Title: COX8 – Cytochrome c oxidase subunit 8, isoform A in Drosophila melanogaster

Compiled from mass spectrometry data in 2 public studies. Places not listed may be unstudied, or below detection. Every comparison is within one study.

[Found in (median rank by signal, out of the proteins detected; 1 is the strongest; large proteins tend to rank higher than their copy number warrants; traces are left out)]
* head | no. 1300 of 5300 (1 study)

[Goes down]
* salm knockdown vs wild type, in indirect flight muscles of adult Drosophila melanogaster: 2.6x (n=2)

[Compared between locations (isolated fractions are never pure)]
* jump muscle vs flight muscle, in Drosophila melanogaster: 4.5x lower (n=2)